# Mouse embryonic stem cells after 24 hours of mTOR inhibition versus untreated

Mouse E14 embryonic stem cells in serum and LIF were given a chemical mTOR inhibitor for 24 hours and compared with untreated cells. mTOR inhibition drives the cells into a reversible paused state resembling embryonic diapause. Active mTOR complex 1 stimulates translation, ribosome assembly, lipid and serine synthesis, and suppresses lysosome production.

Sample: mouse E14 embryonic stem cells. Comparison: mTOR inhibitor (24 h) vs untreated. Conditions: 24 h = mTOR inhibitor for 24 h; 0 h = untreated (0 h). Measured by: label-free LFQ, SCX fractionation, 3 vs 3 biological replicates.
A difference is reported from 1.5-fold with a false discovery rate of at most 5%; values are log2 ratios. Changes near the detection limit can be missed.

Of 4870 proteins tested, 22 were higher and 29 lower in “24 h” than in “0 h”.

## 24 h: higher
gene name	description	log2 fold change	consistent replicates
H2bc1	Histone H2B type 1-A	+2.2	2/2
Usp11	Ubiquitin carboxyl-terminal hydrolase 11	+1.8	3/3
Ptprf	Receptor-type tyrosine-protein phosphatase F	+1.8	3/3
Deptor	DEP domain-containing mTOR-interacting protein	+1.7	3/3
Pdcd4	Programmed cell death protein 4	+1.5	3/3
Gstz1	Maleylacetoacetate isomerase	+1.2	3/3
Ephx2	Bifunctional epoxide hydrolase 2	+1.2	3/3
Ctsa	Lysosomal protective protein	+1.1	3/3
Fn1	Fibronectin	+1.1	3/3
Ogdhl	2-oxoglutarate dehydrogenase-like, mitochondrial	+1.1	3/3
Grn	Progranulin	+1.1	3/3
Glb1	Beta-galactosidase	+1.0	3/3
Ddah2	Putative hydrolase DDAH2	+1.0	3/3
Aldh6a1	Methylmalonate-semialdehyde/malonate-semialdehyde dehydrogenase [acylating], mitochondrial	+0.9	3/3
Tom1	Target of Myb1 membrane trafficking protein	+0.9	3/3
Enpp3	Ectonucleotide pyrophosphatase/phosphodiesterase family member 3	+0.9	3/3
Prim2	DNA primase large subunit	+0.9	3/3
Vwa5a	von Willebrand factor A domain-containing protein 5A	+0.8	3/3
Tet1	Methylcytosine dioxygenase TET1	+0.8	3/3
Alpl	Alkaline phosphatase, tissue-nonspecific isozyme	+0.7	3/3
Kat6b	Histone acetyltransferase KAT6B	+0.7	3/3
Psap	Prosaposin	+0.7	3/3

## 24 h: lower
gene name	description	log2 fold change	consistent replicates
Ireb2	Iron-responsive element-binding protein 2	-2.8	3/3
Rnf10	E3 ubiquitin-protein ligase RNF10	-1.8	2/2
Pmm1	Phosphomannomutase 1	-1.5	3/3
Anxa2	Annexin A2	-1.3	3/3
Lrrc34	Leucine-rich repeat-containing protein 34	-1.2	3/3
Ltv1	Protein LTV1 homolog	-1.1	3/3
Cdc34	Ubiquitin-conjugating enzyme E2 R1	-1.1	3/3
Ssna1	Microtubule nucleation factor SSNA1	-1.1	3/3
Ube2s	Ubiquitin-conjugating enzyme E2 S	-1.1	3/3
Mvp	Major vault protein	-1.1	3/3
Ube2c	Ubiquitin-conjugating enzyme E2 C	-1.0	3/3
Ap2s1	AP-2 complex subunit sigma	-1.0	3/3
Hmox1	Heme oxygenase 1	-1.0	3/3
Acaca	Acetyl-CoA carboxylase 1	-1.0	3/3
Tfrc	Transferrin receptor protein 1	-0.9	3/3
Csde1	Cold shock domain-containing protein E1	-0.9	3/3
Tubb6	Tubulin beta-6 chain	-0.9	3/3
Ipo7	Importin-7	-0.9	3/3
Fasn	Fatty acid synthase	-0.9	3/3
Nob1	RNA-binding protein NOB1	-0.8	3/3
Kpna1	Importin subunit alpha-5	-0.8	3/3
Phgdh	D-3-phosphoglycerate dehydrogenase	-0.8	3/3
Psat1	Phosphoserine aminotransferase	-0.8	3/3
Abcf2	ATP-binding cassette sub-family F member 2	-0.8	3/3
Aars1	Alanine--tRNA ligase, cytoplasmic	-0.7	3/3
Eef1b	Elongation factor 1-beta	-0.7	3/3
Eef1g	Elongation factor 1-gamma	-0.7	3/3
Eef2	Elongation factor 2	-0.6	3/3
Nars1	Asparagine--tRNA ligase, cytoplasmic	-0.6	3/3

Deptor and Pdcd4, proteins that active mTOR marks for degradation, accumulate, while lysosomal proteins such as Ctsa, Grn, Glb1 and Psap rise. Translation elongation factors, two tRNA synthetases (Aars1, Nars1), ribosome assembly factors (Ltv1, Nob1), serine-synthesis enzymes (Phgdh, Psat1) and fatty-acid synthesis enzymes (Fasn, Acaca) fall. Transferrin receptor decreases together with Ireb2.